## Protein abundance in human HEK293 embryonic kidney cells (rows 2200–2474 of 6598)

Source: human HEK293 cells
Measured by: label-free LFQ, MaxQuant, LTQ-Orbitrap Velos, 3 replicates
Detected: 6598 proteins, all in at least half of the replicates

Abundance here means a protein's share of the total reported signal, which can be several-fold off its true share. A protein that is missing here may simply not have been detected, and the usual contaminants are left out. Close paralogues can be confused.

2200. MAD1L1 – Mitotic spindle assembly checkpoint protein MAD1 | 83 ppm
2201. EDC3 – Enhancer of mRNA-decapping protein 3 | 82 ppm
2202. SMG7 – Nonsense-mediated mRNA decay factor SMG7 | 82 ppm
2203. BDH1 – D-beta-hydroxybutyrate dehydrogenase, mitochondrial | 82 ppm
2204. GSK3A – Glycogen synthase kinase-3 alpha | 82 ppm
2205. MRPS2 – Small ribosomal subunit protein uS2m | 82 ppm
2206. UBAP2 – Ubiquitin-associated protein 2 | 82 ppm
2207. ERI1 – 3'-5' exoribonuclease 1 | 82 ppm
2208. KDM2B – Lysine-specific demethylase 2B | 82 ppm
2209. ALDH16A1 – Aldehyde dehydrogenase family 16 member A1 | 82 ppm
2210. ELMOD2 – ELMO domain-containing protein 2 | 82 ppm
2211. RHOA – Transforming protein RhoA | 82 ppm, seen in 2 of 3
2212. VAC14 – Protein VAC14 homolog | 82 ppm
2213. PDLIM7 – PDZ and LIM domain protein 7 | 82 ppm
2214. VPS45 – Vacuolar protein sorting-associated protein 45 | 82 ppm
2215. UFSP2 – Ufm1-specific protease 2 | 82 ppm
2216. CLPP – ATP-dependent Clp protease proteolytic subunit, mitochondrial | 82 ppm
2217. GABARAP – Gamma-aminobutyric acid receptor-associated protein | 82 ppm
2218. RLIG1 – RNA ligase 1 | 82 ppm
2219. STAT3 – Signal transducer and activator of transcription 3 | 81 ppm
2220. GINS4 – DNA replication complex GINS protein SLD5 | 81 ppm
2221. EXOC8 – Exocyst complex component 8 | 81 ppm
2222. KHDRBS3 – KH domain-containing, RNA-binding, signal transduction-associated protein 3 | 81 ppm
2223. ZMYND8 – MYND-type zinc finger-containing chromatin reader ZMYND8 | 81 ppm
2224. ZC3H7B – Zinc finger CCCH domain-containing protein 7B | 81 ppm
2225. NAA16 – N-alpha-acetyltransferase 16, NatA auxiliary subunit | 81 ppm
2226. UBE4A – Ubiquitin conjugation factor E4 A | 81 ppm
2227. WDR74 – WD repeat-containing protein 74 | 81 ppm
2228. YJU2 – Splicing factor YJU2 | 81 ppm
2229. TST – Thiosulfate sulfurtransferase | 81 ppm
2230. ATP5ME – ATP synthase F(0) complex subunit e, mitochondrial | 81 ppm
2231. RAP1GDS1 – Rap1 GTPase-GDP dissociation stimulator 1 | 81 ppm
2232. PAFAH1B2 – Platelet-activating factor acetylhydrolase IB subunit alpha2 | 81 ppm
2233. HGS – Hepatocyte growth factor-regulated tyrosine kinase substrate | 81 ppm
2234. ESYT2 – Extended synaptotagmin-2 | 81 ppm
2235. RIOX2 – Ribosomal oxygenase 2 | 80 ppm
2236. DTYMK – Thymidylate kinase | 80 ppm
2237. MACROD1 – ADP-ribose glycohydrolase MACROD1 | 80 ppm
2238. UBE2S – Ubiquitin-conjugating enzyme E2 S | 80 ppm
2239. SLC4A1AP – Kanadaptin | 80 ppm
2240. EXOSC7 – Exosome complex component RRP42 | 80 ppm
2241. ASAH1 – Acid ceramidase | 80 ppm
2242. TRA2A – Transformer-2 protein homolog alpha | 80 ppm
2243. TAB1 – TGF-beta-activated kinase 1 and MAP3K7-binding protein 1 | 80 ppm
2244. GPHN – Gephyrin | 80 ppm
2245. EFL1 – Elongation factor-like GTPase 1 | 80 ppm
2246. EXOC2 – Exocyst complex component 2 | 80 ppm
2247. ITGB1 – Integrin beta-1 | 80 ppm
2248. HELZ – Probable helicase with zinc finger domain | 80 ppm
2249. SMAD1 – Mothers against decapentaplegic homolog 1 | 79 ppm
2250. DKFZp434J046 – Uncharacterized protein DKFZp434J046 | 79 ppm
2251. ARHGAP5 – Rho GTPase-activating protein 5 | 79 ppm
2252. ZC3H11A – Zinc finger CCCH domain-containing protein 11A | 79 ppm
2253. TWF1 – Twinfilin-1 | 79 ppm
2254. COPG2 – Coatomer subunit gamma-2 | 79 ppm
2255. CDK8 – Cyclin-dependent kinase 8 | 79 ppm
2256. ARF4 – ADP-ribosylation factor 4 | 79 ppm
2257. TNKS1BP1 – 182 kDa tankyrase-1-binding protein | 79 ppm
2258. UBXN1 – UBX domain-containing protein 1 | 79 ppm
2259. RMDN3 – Regulator of microtubule dynamics protein 3 | 79 ppm
2260. ABRAXAS2 – BRISC complex subunit Abraxas 2 | 79 ppm
2261. ZPR1 – Zinc finger protein ZPR1 | 79 ppm
2262. CHAF1B – Chromatin assembly factor 1 subunit B | 79 ppm
2263. DCTN4 – Dynactin subunit 4 | 79 ppm
2264. ACADSB – Short/branched chain specific acyl-CoA dehydrogenase, mitochondrial | 79 ppm
2265. RNF214 – RING finger protein 214 | 79 ppm
2266. VPS50 – Syndetin | 79 ppm
2267. BCOR – BCL-6 corepressor | 78 ppm
2268. SMAD4 – Mothers against decapentaplegic homolog 4 | 78 ppm
2269. MMUT – Methylmalonyl-CoA mutase, mitochondrial | 78 ppm
2270. FBXL18 – F-box/LRR-repeat protein 18 | 78 ppm
2271. CENPF – Centromere protein F | 78 ppm
2272. KDM3B – Lysine-specific demethylase 3B | 78 ppm
2273. MIA2 – Melanoma inhibitory activity protein 2 | 78 ppm
2274. PKP3 – Plakophilin-3 | 78 ppm
2275. TFG – Protein TFG | 78 ppm
2276. C9orf78 – Splicing factor C9orf78 | 78 ppm
2277. YKT6 – Synaptobrevin homolog YKT6 | 78 ppm
2278. NBAS – NBAS subunit of NRZ tethering complex | 78 ppm
2279. POLR1F – DNA-directed RNA polymerase I subunit RPA43 | 78 ppm
2280. NARS2 – Asparaginyl-tRNA synthetase | 78 ppm
2281. VAMP8 – Vesicle-associated membrane protein 8 | 78 ppm
2282. HMGN1 – Non-histone chromosomal protein HMG-14 | 78 ppm
2283. ILK – Scaffold protein ILK | 78 ppm
2284. PEX19 – Peroxisomal biogenesis factor 19 | 77 ppm
2285. NDUFB9 – NADH dehydrogenase [ubiquinone] 1 beta subcomplex subunit 9 | 77 ppm
2286. MLH1 – DNA mismatch repair protein Mlh1 | 77 ppm
2287. RAB21 – Ras-related protein Rab-21 | 77 ppm
2288. RBX1 – E3 ubiquitin-protein ligase RBX1 | 77 ppm
2289. PBK – Lymphokine-activated killer T-cell-originated protein kinase | 77 ppm
2290. TUBB4A – Tubulin beta-4A chain | 77 ppm
2291. MRPL28 – Large ribosomal subunit protein bL28m | 77 ppm
2292. SUPV3L1 – ATP-dependent RNA helicase SUPV3L1, mitochondrial | 77 ppm
2293. RANBP3 – Ran-binding protein 3 | 77 ppm
2294. BYSL – Bystin | 77 ppm
2295. NDUFB3 – NADH dehydrogenase [ubiquinone] 1 beta subcomplex subunit 3 | 77 ppm
2296. MAZ – Myc-associated zinc finger protein | 77 ppm
2297. SPEN – Msx2-interacting protein | 77 ppm
2298. HEXA – Beta-hexosaminidase subunit alpha | 77 ppm
2299. ARID1B – AT-rich interactive domain-containing protein 1B | 77 ppm
2300. DHX8 – ATP-dependent RNA helicase DHX8 | 77 ppm
2301. MPHOSPH10 – U3 small nucleolar ribonucleoprotein protein MPP10 | 77 ppm
2302. VKORC1L1 – Vitamin K epoxide reductase complex subunit 1-like protein 1 | 77 ppm
2303. CD59 – CD59 glycoprotein | 77 ppm
2304. MAN2B1 – Lysosomal alpha-mannosidase | 77 ppm
2305. MAN2A1 – Alpha-mannosidase 2 | 77 ppm
2306. CERS6 – Ceramide synthase 6 | 76 ppm
2307. GNS – N-acetylglucosamine-6-sulfatase | 76 ppm
2308. ITPA – Inosine triphosphate pyrophosphatase | 76 ppm
2309. URB2 – Unhealthy ribosome biogenesis protein 2 homolog | 76 ppm
2310. CDK4 – Cyclin-dependent kinase 4 | 76 ppm
2311. ORC4 – Origin recognition complex subunit 4 | 76 ppm
2312. DNASE2 – Deoxyribonuclease-2-alpha | 76 ppm
2313. ACADVL – Very long-chain specific acyl-CoA dehydrogenase, mitochondrial | 76 ppm
2314. EEFSEC – Selenocysteine-specific elongation factor | 76 ppm
2315. DNAJC10 – DnaJ homolog subfamily C member 10 | 76 ppm
2316. S100A10 – Protein S100-A10 | 76 ppm
2317. RPS6KA1 – Ribosomal protein S6 kinase alpha-1 | 76 ppm
2318. CD81 – CD81 antigen | 76 ppm
2319. CHEK2 – Serine/threonine-protein kinase Chk2 | 76 ppm
2320. HSDL1 – Inactive hydroxysteroid dehydrogenase-like protein 1 | 76 ppm
2321. RAB32 – Ras-related protein Rab-32 | 76 ppm
2322. LAMB1 – Laminin subunit beta-1 | 76 ppm
2323. POLB – DNA polymerase beta | 76 ppm
2324. DDI2 – Protein DDI1 homolog 2 | 76 ppm
2325. CNOT2 – CCR4-NOT transcription complex subunit 2 | 76 ppm
2326. PRKCD – Protein kinase C delta type | 75 ppm
2327. ADD2 – Beta-adducin | 75 ppm
2328. RRAS2 – Ras-related protein R-Ras2 | 75 ppm
2329. GBA1 – Lysosomal acid glucosylceramidase | 75 ppm
2330. INTS4 – Integrator complex subunit 4 | 75 ppm
2331. VAV2 – Guanine nucleotide exchange factor VAV2 | 75 ppm
2332. PPIH – Peptidyl-prolyl cis-trans isomerase H | 75 ppm
2333. JPT2 – Jupiter microtubule associated homolog 2 | 75 ppm
2334. KIF1B – Kinesin-like protein KIF1B | 75 ppm
2335. CASK – Peripheral plasma membrane protein CASK | 75 ppm
2336. PGP – Glycerol-3-phosphate phosphatase | 75 ppm
2337. DUS3L – tRNA-dihydrouridine(47) synthase [NAD(P)(+)]-like | 75 ppm
2338. DST – Dystonin | 75 ppm
2339. MRPL50 – Large ribosomal subunit protein mL50 | 75 ppm
2340. SKIC2 – Superkiller complex protein 2 | 75 ppm
2341. CISD1 – CDGSH iron-sulfur domain-containing protein 1 | 75 ppm
2342. NUDT16L1 – Tudor-interacting repair regulator protein | 75 ppm
2343. ACSS2 – Acetyl-coenzyme A synthetase, cytoplasmic | 74 ppm
2344. ATAD1 – Outer mitochondrial transmembrane helix translocase | 74 ppm
2345. NPC2 – NPC intracellular cholesterol transporter 2 | 74 ppm
2346. MRPL24 – Large ribosomal subunit protein uL24m | 74 ppm
2347. METTL1 – tRNA (guanine-N(7)-)-methyltransferase | 74 ppm
2348. EP300 – Histone acetyltransferase p300 | 74 ppm
2349. BUD23 – 18S rRNA (guanine-N(7))-methyltransferase | 74 ppm
2350. YLPM1 – YLP motif-containing protein 1 | 74 ppm
2351. TIMM8A – Mitochondrial import inner membrane translocase subunit Tim8 A | 74 ppm
2352. DDRGK1 – DDRGK domain-containing protein 1 | 74 ppm
2353. PRUNE1 – Exopolyphosphatase PRUNE1 | 74 ppm
2354. ERLIN1 – Erlin-1 | 74 ppm
2355. NBN – Nibrin | 74 ppm
2356. NHERF1 – Na(+)/H(+) exchange regulatory cofactor NHE-RF1 | 74 ppm
2357. AFG2A – ATPase family gene 2 protein homolog A | 73 ppm
2358. EMC2 – ER membrane protein complex subunit 2 | 73 ppm
2359. NOL6 – Nucleolar protein 6 | 73 ppm
2360. TPD52 – Tumor protein D52 | 73 ppm
2361. MKLN1 – Muskelin | 73 ppm
2362. RBM27 – RNA-binding protein 27 | 73 ppm
2363. NUBP2 – Cytosolic Fe-S cluster assembly factor NUBP2 | 73 ppm
2364. DCUN1D5 – DCN1-like protein 5 | 73 ppm
2365. PCYT2 – Ethanolamine-phosphate cytidylyltransferase | 73 ppm
2366. GCFC2 – Intron Large complex component GCFC2 | 73 ppm
2367. CHMP4B – Charged multivesicular body protein 4b | 73 ppm
2368. EXOSC5 – Exosome complex component RRP46 | 73 ppm
2369. VCPIP1 – Deubiquitinating protein VCPIP1 | 73 ppm
2370. ALG2 – Alpha-1,3/1,6-mannosyltransferase ALG2 | 73 ppm
2371. OCIAD2 – OCIA domain-containing protein 2 | 73 ppm
2372. UTP11 – Probable U3 small nucleolar RNA-associated protein 11 | 73 ppm
2373. PTBP3 – Polypyrimidine tract-binding protein 3 | 73 ppm
2374. STXBP1 – Syntaxin-binding protein 1 | 73 ppm
2375. DHX38 – Pre-mRNA-splicing factor ATP-dependent RNA helicase PRP16 | 73 ppm
2376. CCDC12 – Coiled-coil domain-containing protein 12 | 73 ppm
2377. RCOR1 – REST corepressor 1 | 73 ppm
2378. SAP18 – Histone deacetylase complex subunit SAP18 | 73 ppm
2379. SPTLC1 – Serine palmitoyltransferase 1 | 73 ppm
2380. DDX52 – Probable ATP-dependent RNA helicase DDX52 | 73 ppm
2381. RHOC – Rho-related GTP-binding protein RhoC | 73 ppm
2382. PAK1IP1 – p21-activated protein kinase-interacting protein 1 | 72 ppm
2383. FIBP – Acidic fibroblast growth factor intracellular-binding protein | 72 ppm
2384. MAPK9 – Mitogen-activated protein kinase 9 | 72 ppm
2385. BUB1B – Mitotic checkpoint serine/threonine-protein kinase BUB1 beta | 72 ppm
2386. TP53RK – EKC/KEOPS complex subunit TP53RK | 72 ppm
2387. ITPK1 – Inositol-tetrakisphosphate 1-kinase | 72 ppm
2388. UBL4A – Ubiquitin-like protein 4A | 72 ppm
2389. TM9SF4 – Transmembrane 9 superfamily member 4 | 72 ppm
2390. MRPL40 – Large ribosomal subunit protein mL40 | 72 ppm
2391. SNX1 – Sorting nexin-1 | 72 ppm
2392. CORO1B – Coronin-1B | 72 ppm
2393. TAF4 – Transcription initiation factor TFIID subunit 4 | 72 ppm
2394. ARL6IP5 – PRA1 family protein 3 | 72 ppm
2395. ZMYM3 – Zinc finger MYM-type protein 3 | 72 ppm
2396. MAPK8 – Mitogen-activated protein kinase 8 | 72 ppm
2397. TONSL – Tonsoku-like protein | 72 ppm
2398. ADD1 – Alpha-adducin | 72 ppm
2399. MRPL3 – Large ribosomal subunit protein uL3m | 72 ppm
2400. FTO – Alpha-ketoglutarate-dependent dioxygenase FTO | 72 ppm
2401. ATG4B – Cysteine protease ATG4B | 72 ppm
2402. DCPS – m7GpppX diphosphatase | 72 ppm
2403. PICALM – Phosphatidylinositol-binding clathrin assembly protein | 72 ppm
2404. NOSIP – Nitric oxide synthase-interacting protein | 72 ppm
2405. NOL8 – Nucleolar protein 8 | 72 ppm
2406. LSM1 – U6 snRNA-associated Sm-like protein LSm1 | 71 ppm
2407. VIRMA – Protein virilizer homolog | 71 ppm
2408. BCKDHA – 2-oxoisovalerate dehydrogenase subunit alpha, mitochondrial | 71 ppm
2409. GNPAT – Dihydroxyacetone phosphate acyltransferase | 71 ppm
2410. MYO18A – Unconventional myosin-XVIIIa | 71 ppm
2411. YME1L1 – ATP-dependent zinc metalloprotease YME1L1 | 71 ppm
2412. ERLEC1 – Endoplasmic reticulum lectin 1 | 71 ppm
2413. SMARCAD1 – SWI/SNF-related matrix-associated actin-dependent regulator of chromatin subfamily A containing DEAD/H box 1 | 71 ppm
2414. ITCH – E3 ubiquitin-protein ligase Itchy homolog | 71 ppm
2415. CWC22 – Pre-mRNA-splicing factor CWC22 homolog | 71 ppm
2416. SDAD1 – Protein SDA1 homolog | 71 ppm
2417. ZNRD2 – Protein ZNRD2 | 71 ppm
2418. LSG1 – Large subunit GTPase 1 homolog | 71 ppm
2419. EIF2D – Eukaryotic translation initiation factor 2D | 71 ppm
2420. DLST – Dihydrolipoyllysine-residue succinyltransferase component of 2-oxoglutarate dehydrogenase complex, mitochondrial | 70 ppm
2421. NDUFS4 – NADH dehydrogenase [ubiquinone] iron-sulfur protein 4, mitochondrial | 70 ppm
2422. FNTA – Protein farnesyltransferase/geranylgeranyltransferase type-1 subunit alpha | 70 ppm
2423. GLYR1 – Cytokine-like nuclear factor N-PAC | 70 ppm
2424. PITHD1 – PITH domain-containing protein 1 | 70 ppm
2425. MCFD2 – Multiple coagulation factor deficiency protein 2 | 70 ppm
2426. DNTTIP2 – Deoxynucleotidyltransferase terminal-interacting protein 2 | 70 ppm
2427. SRSF6 – Serine/arginine-rich splicing factor 6 | 70 ppm
2428. DHPS – Deoxyhypusine synthase | 70 ppm
2429. RPP30 – Ribonuclease P protein subunit p30 | 70 ppm
2430. DLGAP5 – Disks large-associated protein 5 | 70 ppm
2431. LARS2 – Leucine--tRNA ligase, mitochondrial | 70 ppm
2432. QKI – KH domain-containing RNA-binding protein QKI | 70 ppm
2433. KDM6A – Lysine-specific demethylase 6A | 70 ppm
2434. ABT1 – Activator of basal transcription 1 | 70 ppm
2435. RFC1 – Replication factor C subunit 1 | 70 ppm
2436. TRMT11 – tRNA (guanine(10)-N(2))-methyltransferase TRMT11 | 70 ppm
2437. BAG3 – BAG family molecular chaperone regulator 3 | 70 ppm
2438. TBC1D23 – TBC1 domain family member 23 | 70 ppm
2439. HMMR – Hyaluronan mediated motility receptor | 70 ppm
2440. STAM2 – Signal transducing adapter molecule 2 | 70 ppm
2441. RBBP5 – Retinoblastoma-binding protein 5 | 70 ppm
2442. RBM12B – RNA-binding protein 12B | 69 ppm
2443. Q5DNC6 – Ser/thr protein kinase Emk1/MARK2 isoform EMK1A | 69 ppm
2444. GEMIN6 – Gem-associated protein 6 | 69 ppm
2445. CTH – Cystathionine gamma-lyase | 69 ppm
2446. PTGES2 – Prostaglandin E synthase 2 | 69 ppm
2447. RBM42 – RNA-binding protein 42 | 69 ppm
2448. PPAT – Amidophosphoribosyltransferase | 69 ppm
2449. NT5C – 5'(3')-deoxyribonucleotidase, cytosolic type | 69 ppm
2450. NEK7 – Serine/threonine-protein kinase Nek7 | 69 ppm
2451. PRKAG1 – 5'-AMP-activated protein kinase subunit gamma-1 | 69 ppm
2452. USP34 – Ubiquitin carboxyl-terminal hydrolase 34 | 69 ppm
2453. NUP43 – Nucleoporin Nup43 | 69 ppm
2454. LPCAT1 – Lysophosphatidylcholine acyltransferase 1 | 69 ppm
2455. IMPA1 – Inositol monophosphatase 1 | 69 ppm
2456. CETN2 – Centrin-2 | 69 ppm
2457. LEO1 – RNA polymerase-associated protein LEO1 | 69 ppm
2458. PCYT1A – Choline-phosphate cytidylyltransferase A | 68 ppm
2459. PHF3 – PHD finger protein 3 | 68 ppm
2460. RNASEH2B – Ribonuclease H2 subunit B | 68 ppm
2461. TARS2 – Threonine--tRNA ligase, mitochondrial | 68 ppm
2462. HDGFL3 – Hepatoma-derived growth factor-related protein 3 | 68 ppm
2463. ANKHD1 – Ankyrin repeat and KH domain-containing protein 1 | 68 ppm
2464. THG1L – Probable tRNA(His) guanylyltransferase | 68 ppm
2465. PUM3 – Pumilio homolog 3 | 68 ppm
2466. GNE – Bifunctional UDP-N-acetylglucosamine 2-epimerase/N-acetylmannosamine kinase | 68 ppm
2467. ERCC6L – DNA excision repair protein ERCC-6-like | 68 ppm
2468. COX6B1 – Cytochrome c oxidase subunit 6B1 | 68 ppm
2469. CERT1 – Ceramide transfer protein | 68 ppm
2470. PTER – N-acetyltaurine hydrolase | 68 ppm
2471. CLPTM1L – Lipid scramblase CLPTM1L | 68 ppm
2472. TPP1 – Tripeptidyl-peptidase 1 | 68 ppm
2473. FBL – rRNA 2'-O-methyltransferase fibrillarin | 68 ppm
2474. TIGAR – Fructose-2,6-bisphosphatase TIGAR | 67 ppm